# Rbks (Ribokinase) in Rattus norvegicus

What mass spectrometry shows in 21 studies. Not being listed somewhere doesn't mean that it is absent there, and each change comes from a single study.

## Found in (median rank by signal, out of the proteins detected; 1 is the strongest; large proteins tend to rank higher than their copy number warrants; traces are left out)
• bronchoalveolar lavage fluid	no. 490 of 1100 (1 study)
• spermatids	no. 1200 of 4200 (1 study)
• liver	no. 1200 of 3700 (7 studies, 520 to 2100)
• spermatocytes	no. 1300 of 4300 (1 study)
• kidney	no. 2300 of 7600 (2 studies, 1600 to 3100)
• neurointermediate lobe of pituitary	no. 2300 of 7400 (2 studies, 1600 to 3100)
• prostate	no. 1700 of 3900 (1 study)
• Sertoli cells	no. 2100 of 4400 (1 study)
• NR8383 cells	no. 3000 of 6000 (1 study)
• thymus	no. 2500 of 3800 (1 study)
• frontal cortex	no. 4200 of 6700 (1 study)
• kidney tubules	no. 3900 of 5900 (1 study)
• hippocampus	no. 4800 of 8500 (2 studies, 4400 to 5200)

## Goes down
• bile acid diet (1% w/w, 10 days) vs control diet [colonic epithelial cells isolated from male Wistar Munich rats]: 1.4-fold (n=5)
• pork protein diet vs casein diet [liver of male Sprague-Dawley rats]: 1.3-fold (n=10)